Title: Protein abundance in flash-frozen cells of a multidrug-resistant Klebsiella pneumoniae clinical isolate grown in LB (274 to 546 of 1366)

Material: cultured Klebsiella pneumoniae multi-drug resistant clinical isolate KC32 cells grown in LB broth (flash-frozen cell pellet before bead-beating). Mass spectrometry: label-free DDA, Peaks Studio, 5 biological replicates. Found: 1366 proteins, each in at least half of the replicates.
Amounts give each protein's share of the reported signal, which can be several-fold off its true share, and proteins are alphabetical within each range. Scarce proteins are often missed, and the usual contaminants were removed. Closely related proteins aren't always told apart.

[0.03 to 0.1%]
3-dehydroquinate synthase (aroB); Aspartate-semialdehyde dehydrogenase (asd); ATP synthase subunit a (atpB); ATP synthase epsilon chain (atpC); ATP synthase subunit delta (atpH); Cytidine deaminase (cdd); 3'(2'),5'-bisphosphate nucleotidase CysQ (cysQ); 4-hydroxy-tetrahydrodipicolinate synthase (dapA); 4-hydroxy-tetrahydrodipicolinate reductase (dapB); ATP-dependent RNA helicase DeaD (deaD); GTPase Der (der); Quinone-dependent D-lactate dehydrogenase (dld); D-erythrose-4-phosphate dehydrogenase (epd); Elongation factor P--(R)-beta-lysine ligase (epmA); GTPase Era (era); Signal recognition particle protein (ffh); Methionyl-tRNA formyltransferase (fmt); Bifunctional protein FolD (folD); Esterase FrsA (frsA); Cell division protein FtsA (ftsA); Glyoxylate/hydroxypyruvate reductase B (ghrB); 1,4-alpha-glucan branching enzyme GlgB (glgB); Phosphoglycolate phosphatase (gph); Probable phosphoglycerate mutase GpmB (gpmB); Transcription elongation factor GreA (greA); Glutamate--cysteine ligase (gshA); Glutathione synthetase (gshB).
Glutamate-1-semialdehyde 2,1-aminomutase (hemL); Histidine--tRNA ligase (hisS); Integration host factor subunit beta (ihfB); 2-C-methyl-D-erythritol 2,4-cyclodiphosphate synthase (ispF); Catalase-peroxidase (katG); Formate dehydrogenase-O alpha subunit (KPHS_00410); Glycerol dehydrogenase (KPHS_00940); Flavin mononucleotide phosphatase (KPHS_01560); Uridine phosphorylase (KPHS_01720); NAD(P)H-flavin reductase (KPHS_01840); Aspartate ammonia-lyase (KPHS_03740); Fumarate reductase flavoprotein subunit (KPHS_04000); Protein HflC (KPHS_04190); Threonine synthase (KPHS_07140); Hypoxanthine phosphoribosyltransferase (KPHS_08600); Chaperone protein Skp (KPHS_09250); Maltodextrin glucosidase (KPHS_10820); Bifunctional UDP-sugar hydrolase/5'-nucleotidase periplasmic (KPHS_12090); Inhibitor of vertebrate lysozyme (KPHS_14190); Alkyl hydroperoxide reductase subunit F (KPHS_14890); UDP-glucose 4-epimerase (KPHS_15950); Pyruvate formate-lyase-activating enzyme (KPHS_18100); Enzyme (KPHS_18350); Asparagine--tRNA ligase (KPHS_18390); Iron uptake system component EfeO (KPHS_19240); Ribonuclease E (KPHS_19610); UPF0227 protein KPHS_19840 (KPHS_19840).
Acid phosphatase (KPHS_21000); Transcriptional regulator CysB (KPHS_21760); Protease (KPHS_23030); Universal stress protein F (KPHS_23500); D-lactate dehydrogenase (KPHS_23560); Universal stress protein E (KPHS_24360); SIS domain-containing protein (KPHS_24620); 8-amino-7-oxononanoate synthase (KPHS_27570); N-ethylmaleimide reductase (KPHS_29700); Carbonic anhydrase (KPHS_29950); Alpha-acetolactate decarboxylase (KPHS_30390); Translation initiation factor IF-3 (KPHS_31710); PTS system mannose-specific EIIAB component (KPHS_33470); HTH-type transcriptional regulator KdgR (KPHS_33590); Tail-specific protease (KPHS_33620); Uridine diphosphate galacturonate 4-epimerase (KPHS_35510); UTP--glucose-1-phosphate uridylyltransferase (KPHS_35740); Pseudouridine synthase (KPHS_36820); UPF0304 protein KPHS_37520 (KPHS_37520); Dihydroneopterin triphosphate 2'-epimerase (KPHS_37600); YfcL family protein (KPHS_37840); Cysteine synthase (KPHS_38280); thioredoxin-dependent peroxiredoxin (KPHS_38860); Sulfurtransferase (KPHS_39230); Inositol-1-monophosphatase (KPHS_39360); Methyltransferase (KPHS_39760); Carbon storage regulator (KPHS_40990).
GTP pyrophosphokinase (KPHS_42030); Pyrimidine/purine nucleotide 5'-monophosphate nucleosidase (KPHS_42150); L-serine dehydratase (KPHS_42170); FAD-binding domain-containing protein (KPHS_44070); Outer membrane protein TolC (KPHS_45760); Inorganic triphosphatase (KPHS_45870); Glycerol dehydrogenase (KPHS_46250); phosphoenolpyruvate--glycerone phosphotransferase (KPHS_46270); Dihydroxyacetone kinase ADP-binding subunit (KPHS_46280); Glycerone kinase (KPHS_46300); Octaprenyl diphosphate synthase (KPHS_47360); Arabinose 5-phosphate isomerase (KPHS_47460); Lipopolysaccharide export system ATP-binding protein LptB (KPHS_47500); peptidase Do (KPHS_47730); Peptidyl-prolyl cis-trans isomerase (KPHS_49000); 4-alpha-glucanotransferase (KPHS_49380); Glycerol-3-phosphate dehydrogenase (KPHS_49440); Gluconokinase (KPHS_49540); oligopeptidase A (KPHS_50180); YibL family ribosome-associated protein (KPHS_51060); DNA ligase (ligA); Diaminopimelate decarboxylase (lysA); NAD-dependent malic enzyme (maeA); HTH-type transcriptional regulator MalT (malT); 1,4-dihydroxy-2-naphthoyl-CoA synthase (menB); Met repressor (metJ); Transcription-repair-coupling factor (mfd).
UDP-N-acetylmuramate--L-alanine ligase (murC); Glucosamine-6-phosphate deaminase (nagB); Beta-hexosaminidase (nagZ); Lipid A acyltransferase PagP (pagP); Pyridoxine 5'-phosphate synthase (pdxJ); Peptidase B (pepB); Pyruvate dehydrogenase [ubiquinone] (poxB); Phosphoenolpyruvate carboxylase (ppc); Peptide chain release factor 1 (prfA); Peptide chain release factor 3 (prfC); Ribosomal protein L11 methyltransferase (prmA); Glutamate 5-kinase (proB); RNA chaperone ProQ (proQ); Ribose-phosphate pyrophosphokinase (prs); N5-carboxyaminoimidazole ribonucleotide mutase (purE); Phosphoribosylformylglycinamidine cyclo-ligase (purM); Dihydroorotate dehydrogenase (quinone) (pyrD); Uridylate kinase (pyrH); RNA polymerase-associated protein RapA (rapA); Transcriptional regulatory protein RcsB (rcsB); 3,4-dihydroxy-2-butanone 4-phosphate synthase (ribB); Dual-specificity RNA methyltransferase RlmN (rlmN); Regulator of nucleoside diphosphate kinase (rnk); Large ribosomal subunit protein uL15 (rplO); Large ribosomal subunit protein uL30 (rpmD); Small ribosomal subunit protein uS3 (rpsC); Small ribosomal subunit protein bS21 (rpsU).
Phosphoserine aminotransferase (serC); Polyamine aminopropyltransferase (speE); Queuine tRNA-ribosyltransferase (tgt); Thiol peroxidase (tpx); tRNA (guanine-N(7)-)-methyltransferase (trmB); Tryptophan--tRNA ligase (trpS); Ubiquinone biosynthesis O-methyltransferase (ubiG); Uridine kinase (udk); UvrABC system protein A (uvrA); UDP-N-acetyl-D-mannosamine dehydrogenase (wecC); Glucose-6-phosphate 1-dehydrogenase (zwf).

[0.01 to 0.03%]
Acetyl-coenzyme A carboxylase carboxyl transferase subunit beta (accD); AMP nucleosidase (amn); Outer membrane protein assembly factor BamB (bamB); Carbamoyl phosphate synthase large chain (carB); Curved DNA-binding protein (cbpA); Cytidylate kinase (cmk); Phosphopantetheine adenylyltransferase (coaD); Sulfite reductase (cysI); Succinyl-diaminopimelate desuccinylase (dapE); D-alanine--D-alanine ligase (ddl); Peptide deformylase (def); Thymidine phosphorylase (deoA); Chromosomal replication initiator protein DnaA (dnaA); Beta-ketoacyl-[acyl-carrier-protein] synthase III (fabH); Protein FdhE homolog (fdhE); Ribosome-recycling factor (frr); Cell division ATP-binding protein FtsE (ftsE); ATP-dependent zinc metalloprotease FtsH (ftsH); Glycine--tRNA ligase alpha subunit (glyQ); ADP-L-glycero-D-manno-heptose-6-epimerase (hldD); Bifunctional protein HldE (hldE); Ketol-acid reductoisomerase (NADP(+)) (ilvC); Branched-chain-amino-acid aminotransferase (ilvE); 4-hydroxy-3-methylbut-2-en-1-yl diphosphate synthase (flavodoxin) (ispG); Formate dehydrogenase iron-sulfur subunit (KPHS_00390); Formate dehydrogenase-O alpha subunit (KPHS_00400).
Peptidyl-prolyl cis-trans isomerase C (KPHS_01210); Phospholipase A1 (KPHS_01620); Sugar phosphatase (KPHS_01680); Maltose operon periplasmic (KPHS_02610); Plasmid segregation protein ParM (KPHS_03510); Protein HflK (KPHS_04180); Peptidyl-prolyl cis-trans isomerase (KPHS_04450); Trehalose(Maltose)-specific PTS system components IIBC (KPHS_04990); Glucose dehydrogenase (KPHS_08580); Ferrichrome outer membrane transporter (KPHS_08990); UPF0325 protein KPHS_09120 (KPHS_09120); UPF0234 protein KPHS_11190 (KPHS_11190); Periplasmic chaperone PpiD (KPHS_11450); Acyl-CoA thioesterase 2 (KPHS_11570); Efflux pump membrane transporter (KPHS_11880); Acridine efflux pump (KPHS_11890); Cys-tRNA(Pro)/Cys-tRNA(Cys) deacylase (KPHS_12100); Succinate dehydrogenase iron-sulfur subunit (KPHS_15680); Kinase inhibitor protein (KPHS_16250); Probable ATP-binding protein YbiT (KPHS_16850); Arginine ABC transporter, periplasmic arginine-binding protein ArtI (KPHS_17730); Thioredoxin reductase (KPHS_17980); Polymerase/histidinol phosphatase N-terminal domain-containing protein (KPHS_19330); PTS system glucose-specific EIICB component (KPHS_19780); Enzyme (KPHS_20110); Serine/threonine kinase YeaG (KPHS_20760).
L-asparaginase 1 (KPHS_20950); Sulfurtransferase (KPHS_21090); Exodeoxyribonuclease III (KPHS_21170); Outer membrane pore protein N, non-specific (KPHS_23520); Spermidine N(1)-acetyltransferase (KPHS_24950); Cell envelope integrity inner membrane protein TolA (KPHS_27070); Protease (KPHS_29100); Periplasmic oligopeptide-binding protein OppA (KPHS_31910); Mannose-specific PTS system protein IID (KPHS_33490); Cold shock-like protein cspC (KPHS_33540); tRNA hydroxylation protein P (KPHS_35920); NADH-quinone oxidoreductase subunit F (KPHS_37410); Dihydrofolate synthase/folylpolyglutamate synthase (KPHS_37740); Alpha-2-macroglobulin (KPHS_39220); Pseudouridine synthase (KPHS_39870); tRNA-modifying protein YgfZ (KPHS_43940); Xaa-Pro aminopeptidase (KPHS_44090); Peptidase M48 domain-containing protein (KPHS_44240); Pyridoxal phosphate homeostasis protein (KPHS_44550); dITP/XTP pyrophosphatase (KPHS_44580); Probable Fe(2+)-trafficking protein (KPHS_44640); Bifunctional glutathionylspermidine amidase/glutathionylspermidine synthetase (KPHS_45430); Dihydropteroate synthase (KPHS_47260); Glutamate synthase (KPHS_47640); Bacterioferritin (KPHS_48720); Peptidyl-prolyl cis-trans isomerase (KPHS_48820).
Peptidyl-prolyl cis-trans isomerase (KPHS_48840); DNA-binding transcriptional repressor GlpR (KPHS_49410); Phosphatase (KPHS_51150); Lipopolysaccharide heptosyltransferase 2 (KPHS_51230); Glycosyltransferase (KPHS_51340); K+-transporting ATPase (KPHS_51550); Beta sliding clamp (KPHS_52770); Phosphate-specific transport system accessory protein PhoU (KPHS_52960); LexA repressor (lexA); LPS-assembly lipoprotein LptE (lptE); Glucans biosynthesis protein D (mdoD); Methylglyoxal synthase (mgsA); tRNA modification GTPase MnmE (mnmE); Peptide methionine sulfoxide reductase MsrA (msrA); 5'-methylthioadenosine/S-adenosylhomocysteine nucleosidase (mtnN); NH(3)-dependent NAD(+) synthetase (nadE); Transcriptional repressor NrdR (nrdR); Pantothenate synthetase (panC); DNA topoisomerase 4 subunit A (parC); Erythronate-4-phosphate dehydrogenase (pdxB); Pyridoxine/pyridoxamine 5'-phosphate oxidase (pdxH); Probable cytosol aminopeptidase (pepA); Peptidase T (pepT); Glycerol-3-phosphate acyltransferase (plsB); Pyrroline-5-carboxylate reductase (proC); Phosphatidylserine decarboxylase proenzyme (psd).
Bifunctional purine biosynthesis protein PurH (purH); Aspartate carbamoyltransferase (pyrB); Recombination-associated protein RdgC (rdgC); Ribosomal RNA large subunit methyltransferase K/L (rlmL); Ribonuclease R (rnr); Large ribosomal subunit protein uL2 (rplB); RNA polymerase sigma factor RpoS (rpoS); Ribosomal RNA small subunit methyltransferase C (rsmC); Ribosomal RNA small subunit methyltransferase G (rsmG); Ribosomal RNA small subunit methyltransferase I (rsmI); N-methyl-L-tryptophan oxidase (solA); S-adenosylmethionine decarboxylase proenzyme (speD); ATP-dependent RNA helicase SrmB (srmB); L-threonine 3-dehydrogenase (tdh); Tol-Pal system protein TolB (tolB); tRNA/tmRNA (uracil-C(5))-methyltransferase (trmA); Tryptophan synthase beta chain (trpB); Ubiquinone/menaquinone biosynthesis C-methyltransferase UbiE (ubiE); ATP-binding protein Uup (uup); UDP-N-acetylglucosamine 2-epimerase (wecB); Ribosome-binding ATPase YchF (ychF); Cell division protein ZapD (zapD); Cell division protein ZipA (zipA).